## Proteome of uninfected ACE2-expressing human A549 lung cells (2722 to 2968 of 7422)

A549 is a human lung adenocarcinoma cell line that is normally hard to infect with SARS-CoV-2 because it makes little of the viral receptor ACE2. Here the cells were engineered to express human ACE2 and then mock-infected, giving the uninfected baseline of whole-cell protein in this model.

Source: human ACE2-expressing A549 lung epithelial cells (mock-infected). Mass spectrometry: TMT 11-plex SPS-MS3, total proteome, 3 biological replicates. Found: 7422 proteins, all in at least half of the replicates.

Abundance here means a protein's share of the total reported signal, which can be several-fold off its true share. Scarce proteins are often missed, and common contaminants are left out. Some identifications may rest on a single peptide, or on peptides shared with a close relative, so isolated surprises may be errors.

  BDH2 Dehydrogenase/reductase SDR family member 6 — 100 ppm
  CFDP1 Craniofacial development protein 1 — 100 ppm
  COX7A2L Cytochrome c oxidase subunit 7A2-like, mitochondrial — 100 ppm
  NXF1 Nuclear RNA export factor 1 — 100 ppm
  SLC1A5 Neutral amino acid transporter B(0) — 100 ppm
  MPHOSPH10 U3 small nucleolar ribonucleoprotein protein MPP10 — 100 ppm
  CHMP5 Charged multivesicular body protein 5 — 100 ppm
  MYO5C Unconventional myosin-Vc — 100 ppm
  MRPS18A Large ribosomal subunit protein mL66 — 100 ppm
  TMEM263 Transmembrane protein 263 — 100 ppm
  MRPL48 Large ribosomal subunit protein mL48 — 100 ppm
  WDR3 WD repeat-containing protein 3 — 100 ppm
  PDCD4 Programmed cell death protein 4 — 100 ppm
  DFFA DNA fragmentation factor subunit alpha — 100 ppm
  IGF1R Insulin-like growth factor 1 receptor — 100 ppm
  MYCBP c-Myc-binding protein — 100 ppm
  TBC1D9B TBC1 domain family member 9B — 100 ppm
  SCYL1 N-terminal kinase-like protein — 100 ppm
  BCCIP BRCA2 and CDKN1A-interacting protein — 100 ppm
  DHX37 Probable ATP-dependent RNA helicase DHX37 — 100 ppm
  MRPL14 Large ribosomal subunit protein uL14m — 100 ppm
  XRCC4 DNA repair protein XRCC4 — 100 ppm
  TBC1D10B TBC1 domain family member 10B — 100 ppm
  NUDT1 Oxidized purine nucleoside triphosphate hydrolase — 100 ppm
  RPS27L Ribosomal protein eS27-like — 100 ppm
  STAG2 Cohesin subunit SA-2 — 100 ppm
  ATAD3A ATPase family AAA domain-containing protein 3A — 100 ppm
  TDRD7 Tudor domain-containing protein 7 — 100 ppm
  PYCR3 Pyrroline-5-carboxylate reductase 3 — 100 ppm
  HEBP2 Heme-binding protein 2 — 100 ppm
  TTC4 Tetratricopeptide repeat protein 4 — 100 ppm
  USF2 Upstream stimulatory factor 2 — 100 ppm
  XAB2 Pre-mRNA-splicing factor SYF1 — 100 ppm
  PYM1 Partner of Y14 and mago — 100 ppm
  AP1B1 AP-1 complex subunit beta-1 — 100 ppm
  AUP1 Lipid droplet-regulating VLDL assembly factor AUP1 — 100 ppm
  TOR4A Torsin-4A — 100 ppm
  MRPL46 Large ribosomal subunit protein mL46 — 100 ppm
  NCBP3 Nuclear cap-binding protein subunit 3 — 100 ppm
  SMG9 Nonsense-mediated mRNA decay factor SMG9 — 100 ppm
  IMP4 U3 small nucleolar ribonucleoprotein protein IMP4 — 100 ppm
  PDE3A cGMP-inhibited 3',5'-cyclic phosphodiesterase 3A — 100 ppm
  KRR1 KRR1 small subunit processome component homolog — 100 ppm
  RMDN3 Regulator of microtubule dynamics protein 3 — 100 ppm
  CD2BP2 CD2 antigen cytoplasmic tail-binding protein 2 — 100 ppm
  LANCL1 Glutathione S-transferase LANCL1 — 100 ppm
  BAD Bcl2-associated agonist of cell death — 100 ppm
  SPAG7 Sperm-associated antigen 7 — 100 ppm
  ANKRD17 Ankyrin repeat domain-containing protein 17 — 100 ppm
  DNAJB11 DnaJ homolog subfamily B member 11 — 100 ppm
  CSTF2 Cleavage stimulation factor subunit 2 — 100 ppm
  GMPPB Mannose-1-phosphate guanylyltransferase catalytic subunit beta — 100 ppm
  PNPO Pyridoxine-5'-phosphate oxidase — 100 ppm
  DNAJC5 DnaJ homolog subfamily C member 5 — 100 ppm
  COA7 Cytochrome c oxidase assembly factor 7 — 100 ppm
  SOAT1 Sterol O-acyltransferase 1 — 100 ppm
  COG4 Conserved oligomeric Golgi complex subunit 4 — 100 ppm
  SYNJ2BP Synaptojanin-2-binding protein — 99 ppm
  DDX28 Probable ATP-dependent RNA helicase DDX28 — 99 ppm
  MRPS25 Small ribosomal subunit protein mS25 — 99 ppm
  ERICH5 Glutamate-rich protein 5 — 99 ppm
  TMED3 Transmembrane emp24 domain-containing protein 3 — 99 ppm
  SCAF1 Splicing factor, arginine/serine-rich 19 — 99 ppm
  SPG21 Maspardin — 99 ppm
  AAGAB Alpha- and gamma-adaptin-binding protein p34 — 99 ppm
  SQLE Squalene monooxygenase — 99 ppm
  STK3 Serine/threonine-protein kinase 3 — 99 ppm
  PCCB Propionyl-CoA carboxylase beta chain, mitochondrial — 99 ppm
  MAP2K3 Dual specificity mitogen-activated protein kinase kinase 3 — 99 ppm
  SPAST Spastin — 99 ppm
  HMMR Hyaluronan mediated motility receptor — 99 ppm
  DAGLB Diacylglycerol lipase-beta — 99 ppm
  CDK2 Cyclin-dependent kinase 2 — 99 ppm
  THBS1 Thrombospondin-1 — 99 ppm
  MIX23 Protein MIX23 — 99 ppm
  EPDR1 Mammalian ependymin-related protein 1 — 99 ppm
  NIT1 Deaminated glutathione amidase — 99 ppm
  SMC5 Structural maintenance of chromosomes protein 5 — 98 ppm
  CCS Copper chaperone for superoxide dismutase — 98 ppm
  DNAJA3 DnaJ homolog subfamily A member 3, mitochondrial — 98 ppm
  PDZD8 PDZ domain-containing protein 8 — 98 ppm
  GPKOW G-patch domain and KOW motifs-containing protein — 98 ppm
  NAV1 Neuron navigator 1 — 98 ppm
  GALNT4 Polypeptide N-acetylgalactosaminyltransferase 4 — 98 ppm
  FBXL18 F-box/LRR-repeat protein 18 — 98 ppm
  PALS1 Protein PALS1 — 98 ppm
  HSPA12A Heat shock 70 kDa protein 12A — 98 ppm
  PPP3CA Protein phosphatase 3 catalytic subunit alpha — 98 ppm
  CAMK1D Calcium/calmodulin-dependent protein kinase type 1D — 98 ppm
  RHOT1 Mitochondrial Rho GTPase 1 — 98 ppm
  PEX14 Peroxisomal membrane protein PEX14 — 98 ppm
  PPIG Peptidyl-prolyl cis-trans isomerase G — 98 ppm
  LARP4 La-related protein 4 — 98 ppm
  DTX2 Probable E3 ubiquitin-protein ligase DTX2 — 98 ppm
  RSF1 Remodeling and spacing factor 1 — 98 ppm
  GCDH Glutaryl-CoA dehydrogenase, mitochondrial — 98 ppm
  UBE3A Ubiquitin-protein ligase E3A — 97 ppm
  MRPS26 Small ribosomal subunit protein mS26 — 97 ppm
  ARHGAP5 Rho GTPase-activating protein 5 — 97 ppm
  ALG5 Dolichyl-phosphate beta-glucosyltransferase — 97 ppm
  TBC1D4 TBC1 domain family member 4 — 97 ppm
  SPINT2 Kunitz-type protease inhibitor 2 — 97 ppm
  MAP7D1 MAP7 domain-containing protein 1 — 97 ppm
  HTRA1 Serine protease HTRA1 — 97 ppm
  ARPC5L Actin-related protein 2/3 complex subunit 5-like protein — 97 ppm
  VPS11 Vacuolar protein sorting-associated protein 11 homolog — 97 ppm
  VPS45 Vacuolar protein sorting-associated protein 45 — 97 ppm
  EIF2B4 Translation initiation factor eIF2B subunit delta — 97 ppm
  AAMP Angio-associated migratory cell protein — 97 ppm
  HACL1 2-hydroxyacyl-CoA lyase 1 — 97 ppm
  PAFAH1B2 Platelet-activating factor acetylhydrolase IB subunit alpha2 — 97 ppm
  PQBP1 Polyglutamine-binding protein 1 — 97 ppm
  TRRAP Transformation/transcription domain-associated protein — 97 ppm
  PRIM1 DNA primase small subunit — 97 ppm
  BCR Breakpoint cluster region protein — 97 ppm
  AIFM2 Ferroptosis suppressor protein 1 — 96 ppm
  TBC1D15 TBC1 domain family member 15 — 96 ppm
  POLA1 DNA polymerase alpha catalytic subunit — 96 ppm
  SNRPG Small nuclear ribonucleoprotein G — 96 ppm
  DPM1 Dolichol-phosphate mannosyltransferase subunit 1 — 96 ppm
  CC2D1A Coiled-coil and C2 domain-containing protein 1A — 96 ppm
  NOL11 Nucleolar protein 11 — 96 ppm
  RABEPK Rab9 effector protein with kelch motifs — 96 ppm
  IRF2BP1 Interferon regulatory factor 2-binding protein 1 — 96 ppm
  XPOT Exportin-T — 96 ppm
  MCCC1 Methylcrotonoyl-CoA carboxylase subunit alpha, mitochondrial — 96 ppm
  ACSF3 Malonate--CoA ligase ACSF3, mitochondrial — 96 ppm
  ARMC10 Armadillo repeat-containing protein 10 — 96 ppm
  YTHDC1 YTH domain-containing protein 1 — 96 ppm
  AASDHPPT L-aminoadipate-semialdehyde dehydrogenase-phosphopantetheinyl transferase — 96 ppm
  DLGAP4 Disks large-associated protein 4 — 96 ppm
  RABGGTA Geranylgeranyl transferase type-2 subunit alpha — 95 ppm
  ECI2 Enoyl-CoA delta isomerase 2 — 95 ppm
  FOCAD Focadhesin — 95 ppm
  POLR1D DNA-directed RNA polymerases I and III subunit RPAC2 — 95 ppm
  ZMAT2 Zinc finger matrin-type protein 2 — 95 ppm
  ACTBL2 Beta-actin-like protein 2 — 95 ppm
  INTS2 Integrator complex subunit 2 — 95 ppm
  PKP2 Plakophilin-2 — 95 ppm
  FXN Frataxin, mitochondrial — 95 ppm
  TELO2 Telomere length regulation protein TEL2 homolog — 95 ppm
  CORO7 Coronin-7 — 95 ppm
  SETX Probable helicase senataxin — 95 ppm
  TRADD Tumor necrosis factor receptor type 1-associated DEATH domain protein — 95 ppm
  BRK1 Protein BRICK1 — 95 ppm
  TXLNG Gamma-taxilin — 95 ppm
  MTX2 Metaxin-2 — 95 ppm
  SH3GLB1 Endophilin-B1 — 94 ppm
  CMTR1 Cap-specific mRNA (nucleoside-2'-O-)-methyltransferase 1 — 94 ppm
  GNAI1 Guanine nucleotide-binding protein G(i) subunit alpha-1 — 94 ppm
  TP53RK EKC/KEOPS complex subunit TP53RK — 94 ppm
  RTN4IP1 NAD(P)H oxidoreductase RTN4IP1, mitochondrial — 94 ppm
  WDR11 WD repeat-containing protein 11 — 94 ppm
  EMC8 ER membrane protein complex subunit 8 — 94 ppm
  DNAJC11 DnaJ homolog subfamily C member 11 — 94 ppm
  MRPL47 Large ribosomal subunit protein uL29m — 94 ppm
  GTF3C4 General transcription factor 3C polypeptide 4 — 94 ppm
  PPP1R18 Phostensin — 94 ppm
  TOR1B Torsin-1B — 94 ppm
  NIPSNAP1 Protein NipSnap homolog 1 — 94 ppm
  TMEM214 Transmembrane protein 214 — 94 ppm
  MRPL12 Large ribosomal subunit protein bL12m — 94 ppm
  NDUFB4 NADH dehydrogenase [ubiquinone] 1 beta subcomplex subunit 4 — 94 ppm
  SRSF11 Serine/arginine-rich splicing factor 11 — 94 ppm
  C8orf82 UPF0598 protein C8orf82 — 94 ppm
  PPM1A Protein phosphatase 1A — 94 ppm
  CHMP3 Charged multivesicular body protein 3 — 94 ppm
  PPP1R7 Protein phosphatase 1 regulatory subunit 7 — 93 ppm
  PPP1CB Serine/threonine-protein phosphatase PP1-beta catalytic subunit — 93 ppm
  WDR46 WD repeat-containing protein 46 — 93 ppm
  ABCC2 ATP-binding cassette sub-family C member 2 — 93 ppm
  MLYCD Malonyl-CoA decarboxylase, mitochondrial — 93 ppm
  HSBP1 Heat shock factor-binding protein 1 — 93 ppm
  CHP1 Calcineurin B homologous protein 1 — 93 ppm
  URI1 Unconventional prefoldin RPB5 interactor 1 — 93 ppm
  ATP5MG ATP synthase F(0) complex subunit g, mitochondrial — 93 ppm
  SMARCE1 SWI/SNF-related matrix-associated actin-dependent regulator of chromatin subfamily E member 1 — 93 ppm
  DNPH1 5-hydroxymethyl-dUMP N-hydrolase — 93 ppm
  RP2 Protein XRP2 — 93 ppm
  RPA2 Replication protein A 32 kDa subunit — 93 ppm
  RMDN1 Regulator of microtubule dynamics protein 1 — 93 ppm
  BPHL Serine hydrolase BPHL — 93 ppm
  MAK16 Protein MAK16 homolog — 93 ppm
  PSMG2 Proteasome assembly chaperone 2 — 93 ppm
  NDUFAB1 Acyl carrier protein, mitochondrial — 93 ppm
  COQ8B Atypical kinase COQ8B, mitochondrial — 93 ppm
  ANKRD28 Serine/threonine-protein phosphatase 6 regulatory ankyrin repeat subunit A — 93 ppm
  EXOSC5 Exosome complex component RRP46 — 93 ppm
  L3HYPDH Trans-3-hydroxy-L-proline dehydratase — 93 ppm
  MAP1S Microtubule-associated protein 1S — 93 ppm
  SMG8 Nonsense-mediated mRNA decay factor SMG8 — 93 ppm
  FASTKD2 FAST kinase domain-containing protein 2, mitochondrial — 92 ppm
  NFKBIB NF-kappa-B inhibitor beta — 92 ppm
  CAV2 Caveolin-2 — 92 ppm
  CMC4 Cx9C motif-containing protein 4 — 92 ppm
  CLPP ATP-dependent Clp protease proteolytic subunit, mitochondrial — 92 ppm
  NSA2 Ribosome biogenesis protein NSA2 homolog — 92 ppm
  KIDINS220 Kinase D-interacting substrate of 220 kDa — 92 ppm
  C19orf53 Leydig cell tumor 10 kDa protein homolog — 92 ppm
  PPP1R8 Nuclear inhibitor of protein phosphatase 1 — 92 ppm
  CEP290 Centrosomal protein of 290 kDa — 92 ppm
  SPAG1 Sperm-associated antigen 1 — 92 ppm
  SRFBP1 Serum response factor-binding protein 1 — 92 ppm
  WAPL Wings apart-like protein homolog — 92 ppm
  WDR74 WD repeat-containing protein 74 — 92 ppm
  KIF1B Kinesin-like protein KIF1B — 92 ppm
  NOP16 Nucleolar protein 16 — 92 ppm
  SLC30A1 Proton-coupled zinc antiporter SLC30A1 — 92 ppm
  CLPTM1 Putative lipid scramblase CLPTM1 — 92 ppm
  VPS18 Vacuolar protein sorting-associated protein 18 homolog — 92 ppm
  ANKLE2 Ankyrin repeat and LEM domain-containing protein 2 — 92 ppm
  STAMBP STAM-binding protein — 92 ppm
  CD46 Membrane cofactor protein — 92 ppm
  TERF2IP Telomeric repeat-binding factor 2-interacting protein 1 — 91 ppm
  TPP1 Tripeptidyl-peptidase 1 — 91 ppm
  INTS13 Integrator complex subunit 13 — 91 ppm
  TRIM33 E3 ubiquitin-protein ligase TRIM33 — 91 ppm
  DIS3L2 DIS3-like exonuclease 2 — 91 ppm
  TMT1B Thiol S-methyltransferase TMT1B — 91 ppm
  BCL2L1 Bcl-2-like protein 1 — 91 ppm
  ELMOD2 ELMO domain-containing protein 2 — 91 ppm
  MRPS10 Small ribosomal subunit protein uS10m — 91 ppm
  GOLPH3 Golgi phosphoprotein 3 — 91 ppm
  ZNF609 Zinc finger protein 609 — 91 ppm
  RAB4A Ras-related protein Rab-4A — 91 ppm
  EEFSEC Selenocysteine-specific elongation factor — 91 ppm
  RPS15 Small ribosomal subunit protein uS19 — 91 ppm
  PREPL Prolyl endopeptidase-like — 91 ppm
  PRPF38B Pre-mRNA-splicing factor 38B — 91 ppm
  FAM162A Protein FAM162A — 90 ppm
  TMF1 TATA element modulatory factor — 90 ppm
  DCAF13 DDB1- and CUL4-associated factor 13 — 90 ppm
  CHDH Choline dehydrogenase, mitochondrial — 90 ppm
  CTBP1 C-terminal-binding protein 1 — 90 ppm
  KANK2 KN motif and ankyrin repeat domain-containing protein 2 — 90 ppm
  ACOX1 Peroxisomal acyl-coenzyme A oxidase 1 — 90 ppm
  MAPKAPK2 MAP kinase-activated protein kinase 2 — 90 ppm
  BRD4 Bromodomain-containing protein 4 — 90 ppm
  RSRC2 Arginine/serine-rich coiled-coil protein 2 — 90 ppm
  ITPRID2 Protein ITPRID2 — 90 ppm
  PAXX Protein PAXX — 90 ppm
  DBR1 Lariat debranching enzyme — 90 ppm
  RBM12B RNA-binding protein 12B — 90 ppm
  HARS2 Histidine--tRNA ligase, mitochondrial — 90 ppm
  ATG16L1 Autophagy-related protein 16-1 — 90 ppm
  KYAT3 Kynurenine--oxoglutarate transaminase 3 — 90 ppm
  TRMT1L tRNA (guanine(27)-N(2))-dimethyltransferase — 90 ppm